ATP citrate synthase (I1JR22), Glycine max

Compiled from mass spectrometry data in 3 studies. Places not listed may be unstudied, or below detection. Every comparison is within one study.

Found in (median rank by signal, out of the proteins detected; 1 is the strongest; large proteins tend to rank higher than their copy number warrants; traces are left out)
- seed — #1200 of 3500 (1 study)
- alternative protein food — #1300 of 4300 (1 study)
- leaf — #3800 of 7200 (1 study)